Title: Proteins in a cross-linked whole-cell lysate of unstressed Saccharomyces cerevisiae expressing Myc-tagged Tpk3 (1 to 374 of 1874)

Baker's yeast cells carrying a Myc-tagged copy of Tpk3, one of three catalytic subunits of protein kinase A, were grown without stress. The cell extract was cross-linked with formaldehyde to preserve weak protein interactions, and cell debris was removed by low-speed centrifugation. The result is the total protein fraction that was later split into supernatant and pellet.

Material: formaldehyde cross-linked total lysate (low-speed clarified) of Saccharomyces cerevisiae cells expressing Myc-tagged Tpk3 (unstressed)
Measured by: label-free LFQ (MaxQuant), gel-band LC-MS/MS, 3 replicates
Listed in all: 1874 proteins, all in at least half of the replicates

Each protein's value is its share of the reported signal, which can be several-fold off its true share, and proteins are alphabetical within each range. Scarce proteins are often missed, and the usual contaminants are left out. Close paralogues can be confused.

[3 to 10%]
gene	protein
TEF1	Elongation factor 1-alpha

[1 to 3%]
symbol	description
ACC1	Acetyl-CoA carboxylase
ADH1	Alcohol dehydrogenase 1
CDC19	Pyruvate kinase 1
ENO2	Enolase 2
FBA1	Fructose-bisphosphate aldolase
PDC1	Pyruvate decarboxylase isozyme 1
PGK1	Phosphoglycerate kinase
RPS1B	Small ribosomal subunit protein eS1B
TDH3	Glyceraldehyde-3-phosphate dehydrogenase 3
YEF3	Elongation factor 3A

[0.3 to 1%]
gene	name
ACT1	Actin
ADE6	Phosphoribosylformylglycinamidine synthase
ALD6	Magnesium-activated aldehyde dehydrogenase, cytosolic
ASC1	Small ribosomal subunit protein RACK1
EFT1	Elongation factor 2
FAS1	Fatty acid synthase subunit beta
FDC1	Ferulic acid decarboxylase 1
GLT1	Glutamate synthase [NADH]
GPM1	Phosphoglycerate mutase 1
HSC82	ATP-dependent molecular chaperone HSC82
MET6	5-methyltetrahydropteroyltriglutamate--homocysteine methyltransferase
PMA1/PMA2	Plasma membrane ATPase 1
PSA1	Mannose-1-phosphate guanyltransferase
RPL10	Large ribosomal subunit protein uL16
RPL11B/RPL11A	Large ribosomal subunit protein uL5B
RPL13B	Large ribosomal subunit protein eL13B
RPL14B/RPL14A	Large ribosomal subunit protein eL14B
RPL15A	Large ribosomal subunit protein eL15A
RPL16A	Large ribosomal subunit protein uL13A
RPL16B	Large ribosomal subunit protein uL13B
RPL17A	Large ribosomal subunit protein uL22A
RPL18B/RPL18A	Large ribosomal subunit protein eL18B
RPL19B/RPL19A	Large ribosomal subunit protein eL19
RPL1B/RPL1A	Large ribosomal subunit protein uL1B
RPL20B/RPL20A	Large ribosomal subunit protein eL20B
RPL21A	Large ribosomal subunit protein eL21A
RPL25	Large ribosomal subunit protein uL23
RPL26B	Large ribosomal subunit protein uL24B
RPL27A/RPL27B	Large ribosomal subunit protein eL27A
RPL2B/RPL2A	Large ribosomal subunit protein uL2B
RPL3	Large ribosomal subunit protein uL3
RPL32	Large ribosomal subunit protein eL32
RPL34A/RPL34B	Large ribosomal subunit protein eL34A
RPL4A	Large ribosomal subunit protein uL4A
RPL5	Large ribosomal subunit protein uL18
RPL6B	Large ribosomal subunit protein eL6B
RPL7A	Large ribosomal subunit protein uL30A
RPL8B	Large ribosomal subunit protein eL8B
RPL9A	Large ribosomal subunit protein uL6A
RPS0B	Small ribosomal subunit protein uS2B
RPS11B/RPS11A	Small ribosomal subunit protein uS17B
RPS13	Small ribosomal subunit protein uS15
RPS14A	Small ribosomal subunit protein uS11A
RPS15	Small ribosomal subunit protein uS19
RPS16B/RPS16A	Small ribosomal subunit protein uS9B
RPS17B/RPS17A	Small ribosomal subunit protein eS17B
RPS18B/RPS18A	Small ribosomal subunit protein uS13B
RPS2	Small ribosomal subunit protein uS5
RPS20	Small ribosomal subunit protein uS10
RPS22B/RPS22A	Small ribosomal subunit protein uS8B
RPS24B/RPS24A	Small ribosomal subunit protein eS24B
RPS25A/RPS25B	Small ribosomal subunit protein eS25A
RPS26A	Small ribosomal subunit protein eS26A
RPS27B/RPS27A	Small ribosomal subunit protein eS27B
RPS3	Small ribosomal subunit protein uS3
RPS4B/RPS4A	Small ribosomal subunit protein eS4B
RPS5	Small ribosomal subunit protein uS7
RPS6B/RPS6A	Small ribosomal subunit protein eS6B
RPS7A	Small ribosomal subunit protein eS7A
RPS8B/RPS8A	Small ribosomal subunit protein eS8B
RPS9B	Small ribosomal subunit protein uS4B
SAH1	Adenosylhomocysteinase
SSA2	Heat shock protein SSA2
SSA4	Heat shock protein SSA4
SSB1	Ribosome-associated molecular chaperone SSB1
SSE1	Heat shock protein homolog SSE1
TDH2	Glyceraldehyde-3-phosphate dehydrogenase 2
TIF1	ATP-dependent RNA helicase eIF4A
TPI1	Triosephosphate isomerase

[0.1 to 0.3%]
gene	description
ACO1	Aconitate hydratase, mitochondrial
ACO2	Homocitrate dehydratase, mitochondrial
ACS2	Acetyl-coenzyme A synthetase 2
ADH3	Alcohol dehydrogenase 3, mitochondrial
AHP1	Peroxiredoxin AHP1
ARA1	D-arabinose dehydrogenase [NAD(P)+] heavy chain
ARG1	Argininosuccinate synthase
ARO8	Aromatic/aminoadipate aminotransferase 1
ASN2	Asparagine synthetase [glutamine-hydrolyzing] 2
ATP1	ATP synthase subunit alpha, mitochondrial
ATP2	ATP synthase subunit beta, mitochondrial
CCT3	T-complex protein 1 subunit gamma
CDS1	Phosphatidate cytidylyltransferase
CYS4	Cystathionine beta-synthase
DED1	ATP-dependent RNA helicase DED1
DIS3	Exosome complex exonuclease DIS3
DPS1	Aspartate--tRNA ligase, cytoplasmic
ENO1	Enolase 1
ERG13	Hydroxymethylglutaryl-CoA synthase
FAA1	Long-chain-fatty-acid--CoA ligase 1
FAS2	Fatty acid synthase subunit alpha
FKS1	1,3-beta-glucan synthase component FKS1
GCD14	tRNA (adenine(58)-N(1))-methyltransferase catalytic subunit TRM61
GDH1	NADP-specific glutamate dehydrogenase 1
GND1	6-phosphogluconate dehydrogenase, decarboxylating 1
GPP1	Glycerol-1-phosphate phosphohydrolase 1
GRS1	Glycine--tRNA ligase 1, mitochondrial
GSP1	GTP-binding nuclear protein GSP1/CNR1
GUA1	GMP synthase [glutamine-hydrolyzing]
GUS1	Glutamate--tRNA ligase, cytoplasmic
HAS1	ATP-dependent RNA helicase HAS1
HHF1	Histone H4
HHT1	Histone H3
HOM2	Aspartate-semialdehyde dehydrogenase
HSP60	Heat shock protein 60, mitochondrial
HXK2	Hexokinase-2
HYP2	Eukaryotic translation initiation factor 5A-1
IDP1	Isocitrate dehydrogenase [NADP], mitochondrial
ILS1	Isoleucine--tRNA ligase, cytoplasmic
ILV5	Ketol-acid reductoisomerase, mitochondrial
IMD4	Inosine-5'-monophosphate dehydrogenase 4
IPP1	Inorganic pyrophosphatase
ISW1	ISWI chromatin-remodeling complex ATPase ISW1
KRS1	Lysine--tRNA ligase, cytoplasmic
MRH1	Protein MRH1
MSH2	DNA mismatch repair protein MSH2
NCR1	NPC intracellular sterol transporter 1-related protein 1
OLA1	Obg-like ATPase 1
PAB1	Polyadenylate-binding protein, cytoplasmic and nuclear
PET9	ADP,ATP carrier protein 2
PFK1	ATP-dependent 6-phosphofructokinase subunit alpha
PFK2	ATP-dependent 6-phosphofructokinase subunit beta
PGI1	Glucose-6-phosphate isomerase
PHO88	SRP-independent targeting protein 3
POR1	Non-selective voltage-gated ion channel 1
PRO3	Pyrroline-5-carboxylate reductase
REG1	Resistance to glucose repression protein 1
RPG1	Eukaryotic translation initiation factor 3 subunit A
RPL12B/RPL12A	Large ribosomal subunit protein uL11B
RPL17B	Large ribosomal subunit protein uL22B
RPL23B/RPL23A	Large ribosomal subunit protein uL14B
RPL24B	Large ribosomal subunit protein eL24B
RPL28	Large ribosomal subunit protein uL15
RPL30	Large ribosomal subunit protein eL30
RPL31A	Large ribosomal subunit protein eL31A
RPL33A	Large ribosomal subunit protein eL33A
RPL35B/RPL35A	Large ribosomal subunit protein uL29B
RPL36B	Large ribosomal subunit protein eL36B
RPL38	Large ribosomal subunit protein eL38
RPL39	Large ribosomal subunit protein eL39
RPL43B/RPL43A	Large ribosomal subunit protein eL43B
RPL4B	Large ribosomal subunit protein uL4B
RPL6A	Large ribosomal subunit protein eL6A
RPP0	Large ribosomal subunit protein uL10
RPS10A/RPS10B	Small ribosomal subunit protein eS10A
RPS12	Small ribosomal subunit protein eS12
RPS19B/RPS19A	Small ribosomal subunit protein eS19B
RPS1A	Small ribosomal subunit protein eS1A
RPS23B/RPS23A	Small ribosomal subunit protein uS12B
RPS28A	Small ribosomal subunit protein eS28A
RPS31/UBI4	Ubiquitin-ribosomal protein eS31 fusion protein
RPS7B	Small ribosomal subunit protein eS7B
RTN1	Reticulon-like protein 1
SAM1	S-adenosylmethionine synthase 1
SAM2	S-adenosylmethionine synthase 2
SES1	Serine--tRNA ligase, cytoplasmic
SHM2	Serine hydroxymethyltransferase, cytosolic
SSA1	Heat shock protein SSA1
SSC1	Import motor subunit, mitochondrial
STM1	Suppressor protein STM1
SUB2	ATP-dependent RNA helicase SUB2
TEF4	Elongation factor 1-gamma 2
THS1	Threonine--tRNA ligase, cytoplasmic
TKL1	Transketolase 1
TOR1	Serine/threonine-protein kinase TOR1
TRZ1	Ribonuclease Z
TSL1	Trehalose synthase complex regulatory subunit TSL1
TY1B-PR1	Transposon Ty1-PR1 Gag-Pol polyprotein
UGP1	UTP--glucose-1-phosphate uridylyltransferase
URA2	Multifunctional protein URA2
VAS1	Valine--tRNA ligase, mitochondrial
VMA1	V-type proton ATPase catalytic subunit A
VMA2	V-type proton ATPase subunit B
VPH1	V-type proton ATPase subunit a, vacuolar isoform
YHB1	Flavohemoprotein
YHR020W	Putative proline--tRNA ligase YHR020W
ZUO1	Zuotin

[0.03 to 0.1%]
gene_name	protein_name
AAC1	ADP,ATP carrier protein 1
AAT2	Aspartate aminotransferase, cytoplasmic
ABD1	mRNA cap guanine-N(7) methyltransferase
ABP1	Actin-binding protein
ADE13	Adenylosuccinate lyase
ADE3	C-1-tetrahydrofolate synthase, cytoplasmic
ADO1	Adenosine kinase
AIP1	Actin-interacting protein 1
ALA1	Alanine--tRNA ligase, mitochondrial
APE2	Aminopeptidase 2, mitochondrial
ARB1	ABC transporter ATP-binding protein ARB1
ARC1	tRNA-aminoacylation cofactor ARC1
ARF1	ADP-ribosylation factor 1
ARG3	Ornithine carbamoyltransferase
ARG4	Argininosuccinate lyase
ARG5,6	Protein ARG5,6, mitochondrial
ARO1	Pentafunctional AROM polypeptide
ARO4	Phospho-2-dehydro-3-deoxyheptonate aldolase, tyrosine-inhibited
ASN1	Asparagine synthetase [glutamine-hydrolyzing] 1
BAT1	Branched-chain-amino-acid aminotransferase, mitochondrial
BFR1	Nuclear segregation protein BFR1
BMH1	Protein BMH1
CAM1	Elongation factor 1-gamma 1
CBF5	H/ACA ribonucleoprotein complex subunit CBF5
CCT8	T-complex protein 1 subunit theta
CDC48	Cell division control protein 48
CDC60	Leucine--tRNA ligase, cytoplasmic
CHC1	Clathrin heavy chain
CLU1	Clustered mitochondria protein 1
COP1	Coatomer subunit alpha
COR1	Cytochrome b-c1 complex subunit 1, mitochondrial
CPA1	Carbamoyl phosphate synthase arginine-specific small chain
CPA2	Carbamoyl phosphate synthase arginine-specific large chain
CPR1	Peptidyl-prolyl cis-trans isomerase
CPR6	Peptidyl-prolyl cis-trans isomerase CPR6
CYS3	Cystathionine gamma-lyase
DBP2	ATP-dependent RNA helicase DBP2
DED81	Asparagine--tRNA ligase, cytoplasmic
DLD3	D-2-hydroxyglutarate--pyruvate transhydrogenase DLD3
DPM1	Dolichol-phosphate mannosyltransferase
DUG1	Cys-Gly metallodipeptidase DUG1
DYS1	Deoxyhypusine synthase
EFB1	Elongation factor 1-beta
EMP47	Protein EMP47
EPS1	ER-retained PMA1-suppressing protein 1
ERG10	Acetyl-CoA acetyltransferase
ERG11	Lanosterol 14-alpha demethylase CYP51
ERG20	Farnesyl pyrophosphate synthase
ERG6	Sterol 24-C-methyltransferase ERG6
FAA4	Long-chain-fatty-acid--CoA ligase 4
FPR3	Peptidyl-prolyl cis-trans isomerase
FRS1	Phenylalanine--tRNA ligase beta subunit
FRS2	Phenylalanine--tRNA ligase alpha subunit
FUN12	Eukaryotic translation initiation factor 5B
FUR1	Uracil phosphoribosyltransferase
GAS1	1,3-beta-glucanosyltransferase GAS1
GCD11	Eukaryotic translation initiation factor 2 subunit gamma
GFA1	Glutamine--fructose-6-phosphate aminotransferase [isomerizing]
GLK1	Glucokinase-1
GLN1	Glutamine synthetase
GLN4	Glutamine--tRNA ligase
GLY1	Low specificity L-threonine aldolase
GPD1	Glycerol-3-phosphate dehydrogenase [NAD(+)] 1
HEF3	Elongation factor 3B
HEH2	Inner nuclear membrane protein HEH2
HEM12	Uroporphyrinogen decarboxylase
HOM6	Homoserine dehydrogenase
HSP104	Heat shock protein 104
HSP82	ATP-dependent molecular chaperone HSP82
HTA2/HTA1	Histone H2A.2
HTB1/HTB2	Histone H2B.1
HTS1	Histidine--tRNA ligase, mitochondrial
HXT3	Low-affinity glucose transporter HXT3
ILV1	Threonine dehydratase, mitochondrial
ILV2	Acetolactate synthase catalytic subunit, mitochondrial
ILV3	Dihydroxy-acid dehydratase, mitochondrial
ILV6	Acetolactate synthase small subunit, mitochondrial
IMD3	Inosine-5'-monophosphate dehydrogenase 3
KAP123	Importin subunit beta-4
KAR2	Endoplasmic reticulum chaperone BiP
KES1	Oxysterol-binding protein homolog 4
LAT1	Dihydrolipoyllysine-residue acetyltransferase component of pyruvate dehydrogenase complex, mitochondrial
LEU1	3-isopropylmalate dehydratase
LEU4	2-isopropylmalate synthase
LPD1	Dihydrolipoyl dehydrogenase, mitochondrial
LYS21	Homocitrate synthase, mitochondrial
MES1	Methionine--tRNA ligase, cytoplasmic
MET17	Homocysteine/cysteine synthase
MIA40	Mitochondrial intermembrane space import and assembly protein 40
MIR1	Mitochondrial phosphate carrier protein
MIS1	C-1-tetrahydrofolate synthase, mitochondrial
MVD1	Diphosphomevalonate decarboxylase
NDE1	External NADH-ubiquinone oxidoreductase 1, mitochondrial
NEW1	[NU+] prion formation protein 1
NIP1	Eukaryotic translation initiation factor 3 subunit C
NIP7	60S ribosome subunit biogenesis protein NIP7
NOP1	rRNA 2'-O-methyltransferase fibrillarin
NOP2	25S rRNA (cytosine(2870)-C(5))-methyltransferase
NOP53	Ribosome biogenesis protein NOP53
NOP56	Nucleolar protein 56
NOP58	Nucleolar protein 58
NPL3	Serine/arginine (SR)-type shuttling mRNA binding protein NPL3
NSR1	Nuclear localization sequence-binding protein
OYE2	NADPH dehydrogenase 2
PDA1	Pyruvate dehydrogenase E1 component subunit alpha, mitochondrial
PDB1	Pyruvate dehydrogenase E1 component subunit beta, mitochondrial
PDI1	Protein disulfide-isomerase
PDR1	Transcription factor PDR1
PIL1	Sphingolipid long chain base-responsive protein PIL1
PMT1	Dolichyl-phosphate-mannose--protein mannosyltransferase 1
PMT2	Dolichyl-phosphate-mannose--protein mannosyltransferase 2
PRI1	DNA primase small subunit
PRO2	Gamma-glutamyl phosphate reductase
PRP28	Pre-mRNA-splicing ATP-dependent RNA helicase PRP28
PRT1	Eukaryotic translation initiation factor 3 subunit B
PYC2	Pyruvate carboxylase 2
QCR8	Cytochrome b-c1 complex subunit 8, mitochondrial
RBG1	Ribosome-interacting GTPase 1
RLI1	Translation initiation factor RLI1
RNA1	Ran GTPase-activating protein 1
RNR1	Ribonucleoside-diphosphate reductase large chain 1
RNR2	Ribonucleoside-diphosphate reductase small chain 1
RNR4	Ribonucleoside-diphosphate reductase small chain 2
RPL21B	Large ribosomal subunit protein eL21B
RPL22A	Large ribosomal subunit protein eL22A
RPL24A	Large ribosomal subunit protein eL24A
RPL33B	Large ribosomal subunit protein eL33B
RPL37A	Large ribosomal subunit protein eL37A
RPL42B/RPL42A	Large ribosomal subunit protein eL42B
RPL8A	Large ribosomal subunit protein eL8A
RPN1	26S proteasome regulatory subunit RPN1
RPN3	26S proteasome regulatory subunit RPN3
RPN9	26S proteasome regulatory subunit RPN9
RPS21B	Small ribosomal subunit protein eS21B
RPS29A	Small ribosomal subunit protein uS14A
RPS29B	Small ribosomal subunit protein uS14B
RPS30B/RPS30A	Small ribosomal subunit protein eS30B
SAC1	Phosphatidylinositol-3-phosphatase SAC1
SAC6	Fimbrin
SCP160	Protein SCP160
SEC14	SEC14 cytosolic factor
SEC21	Coatomer subunit gamma
SEC23	Protein transport protein SEC23
SEC24	Protein transport protein SEC24
SEC27	Coatomer subunit beta'
SEC53	Phosphomannomutase
SHM1	Serine hydroxymethyltransferase, mitochondrial
SLS1	Sigma-like sequence protein 1, mitochondrial
SMF3	Iron transporter SMF3
SPC110	Spindle pole body component 110
SPF1	Endoplasmic reticulum transmembrane helix translocase
SPT16	FACT complex subunit SPT16
SSB2	Ribosome-associated molecular chaperone SSB2
SSD1	Protein SSD1
SSZ1	Ribosome-associated complex subunit SSZ1
STI1	Heat shock protein STI1
SUP35	Eukaryotic peptide chain release factor GTP-binding subunit
SUP45	Eukaryotic peptide chain release factor subunit 1
SUR7	Protein SUR7
TAF1	Transcription initiation factor TFIID subunit 1
TAL1	Transaldolase
TDH1	Glyceraldehyde-3-phosphate dehydrogenase 1
THR4	Threonine synthase
TIF3	Eukaryotic translation initiation factor 4B
TIF34	Eukaryotic translation initiation factor 3 subunit I
TIF4631	Eukaryotic initiation factor 4F subunit p150
TIF5	Eukaryotic translation initiation factor 5
TMA19	Translationally-controlled tumor protein homolog
TPS1	Alpha,alpha-trehalose-phosphate synthase [UDP-forming] 56 kDa subunit
TRP2	Anthranilate synthase component 1
TRP3	Multifunctional tryptophan biosynthesis protein
TRP5	Tryptophan synthase
TSA1	Peroxiredoxin TSA1
TUB2	Tubulin beta chain
TUF1	Elongation factor Tu, mitochondrial
TYS1	Tyrosine--tRNA ligase, cytoplasmic
UBA1	Ubiquitin-activating enzyme E1 1
URA7	CTP synthase 1
VMA5	V-type proton ATPase subunit C
WTM1	Transcriptional modulator WTM1
YDJ1	Mitochondrial protein import protein MAS5
YDR341C	Arginine--tRNA ligase, cytoplasmic
YGR054W	Eukaryotic translation initiation factor 2A
YMR226C	NADP-dependent 3-hydroxy acid dehydrogenase
YNL134C	Uncharacterized protein YNL134C
YOP1	Protein YOP1
ZWF1	Glucose-6-phosphate 1-dehydrogenase

The most abundant proteins are translation elongation factors, ribosomal proteins and the glycolytic and fermentative enzymes (TDH3, PDC1, ENO2, ADH1, CDC19), which is expected for yeast growing on glucose. Chaperones such as HSC82, SSA2 and SSB1 also rank high.